## Rattus norvegicus Ubiquitin carboxyl-terminal hydrolase (Usp14)

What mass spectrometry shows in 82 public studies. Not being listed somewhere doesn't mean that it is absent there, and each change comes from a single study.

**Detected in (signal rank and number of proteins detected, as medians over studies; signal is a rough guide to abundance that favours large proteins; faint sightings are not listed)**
INS-1 cells [no. 240 of 5000 (1 study)]
PC12 cells [no. 230 of 3700 (2 studies, 200 to 270)]
spermatids [no. 300 of 4200 (1 study)]
spermatocytes [no. 380 of 4300 (1 study)]
cultured neuronal cells [no. 470 of 6300 (1 study)]
trigeminal ganglion [no. 410 of 4800 (1 study)]
INS-1E cells [no. 540 of 6300 (2 studies, 520 to 560)]
Sertoli cells [no. 460 of 4400 (1 study)]
heart primordium [no. 630 of 7200 (1 study)]
neurointermediate lobe of pituitary [no. 670 of 7400 (2 studies, 550 to 790)]
medial amygdala [no. 560 of 4500 (1 study)]
primitive heart tube [no. 720 of 7100 (1 study)]
NR8383 cells [no. 690 of 6000 (1 study)]
cerebrospinal fluid [no. 310 of 990 (1 study)]
spinal cord [no. 800 of 6700 (2 studies, 200 to 1400)]
RCS cells [no. 580 of 3400 (1 study)]
hippocampus [no. 670 of 4200 (10 studies, middle half 580 to 970)]
prostate [no. 700 of 3900 (1 study)]
cortical neurons [no. 690 of 3300 (2 studies, 470 to 910)]
ovary [no. 620 of 2400 (1 study)]
neocortex [no. 740 of 3300 (1 study)]
left atrium [no. 970 of 5600 (1 study)]
cardiomyocytes [no. 830 of 4000 (3 studies, 700 to 890)]
cardiac fibroblasts [no. 690 of 2800 (1 study)]
right atrium [no. 1000 of 5700 (1 study)]
testis [no. 930 of 4400 (2 studies, 860 to 1000)]
astrocytes [no. 870 of 3700 (1 study)]
nucleus accumbens [no. 1100 of 5900 (2 studies, 1100 to 1200)]
brain [no. 880 of 3300 (5 studies, 580 to 2500)]
right ventricle [no. 1100 of 5300 (1 study)]
heart [no. 1000 of 4300 (8 studies, middle half 930 to 1100)]
bone marrow mesenchymal stromal cells [no. 1400 of 7300 (1 study)]
frontal cortex [no. 1200 of 5800 (2 studies, 930 to 1500)]
left ventricle [no. 1200 of 5400 (1 study)]
skeletal muscle [no. 1000 of 3400 (1 study)]
lung [no. 1500 of 7600 (2 studies, 1400 to 1600)]
R28 cells [no. 1100 of 4200 (1 study)]
cerebellar white matter [no. 1200 of 4900 (1 study)]
cerebral cortex [no. 1100 of 3900 (1 study)]
oligodendrocyte precursor cells [no. 1000 of 3400 (1 study)]
submandibular gland [no. 1200 of 4700 (1 study)]
heart left ventricle [no. 1200 of 3300 (4 studies, 950 to 1300)]
plantaris muscle [no. 690 of 1100 (1 study)]
cardiomyocyte-neuron co-culture [no. 1000 of 2500 (1 study)]
thymus [no. 1300 of 3800 (1 study)]
cerebellum molecular layer [no. 1600 of 5100 (1 study)]
kidney [no. 1800 of 6200 (4 studies, 1500 to 2400)]
medial prefrontal cortex [no. 1500 of 4500 (1 study)]
glomerulus [no. 1800 of 6200 (1 study)]
visual cortex [no. 1000 of 1900 (1 study)]
urine [no. 1000 of 1900 (1 study)]
spinal dorsal horn [no. 990 of 1700 (1 study)]
liver [no. 1500 of 3700 (7 studies, 790 to 2300)]
kidney tubules [no. 2000 of 5900 (1 study)]
colon [no. 1300 of 1800 (1 study)]
primary hepatocytes [no. 1400 of 2200 (1 study)]
atrial cardiomyocytes [no. 2200 of 4400 (1 study)]

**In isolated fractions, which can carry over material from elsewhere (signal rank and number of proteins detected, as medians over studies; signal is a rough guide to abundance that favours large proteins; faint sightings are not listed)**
INS-1E cells, cytoplasm [no. 260 of 6800 (1 study)]
cultured neuronal cells, culture medium [no. 470 of 2900 (1 study)]
hippocampus, synaptoneurosomes [no. 650 of 3800 (1 study)]
frontal cortex, synaptosomes [no. 1100 of 6700 (1 study)]
INS-1E cells, membranes [no. 2400 of 9300 (1 study)]

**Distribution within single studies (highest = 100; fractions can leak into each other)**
fractions of INS-1E cells: cytoplasm 100, whole 31, membranes 5, nucleus 2

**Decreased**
angiotumoroid (tumor cells plus microvascular fragments) vs tumor cell spheroid [angiotumoroids of primary rat breast tumor cells co-cultured with adipose-derived microvascular fragments in low-attachment culture vs spheroids of primary rat breast tumor cells grown in low-attachment culture]: 1.6-fold (n=4)

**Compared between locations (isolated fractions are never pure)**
brain vs liver [Rattus norvegicus]: 2.7-fold higher (n=3)
defect callus with scaffold vs contralateral bone, diabetic rats, 21 days [femoral bone tissue of rats]: 1.5-fold lower (n=4)
cytoplasm vs total lysate [Rattus norvegicus INS-1E cells]: 2.3-fold higher (n=3)
membrane fraction vs total lysate [Rattus norvegicus INS-1E cells]: 7.7-fold lower (n=3)
nucleus vs total lysate [Rattus norvegicus INS-1E cells]: 19-fold lower (n=3)
leg muscle vs kidney [Rattus norvegicus]: 1.7-fold higher (n=4)
testis vs kidney [Rattus norvegicus]: 1.7-fold higher (n=4)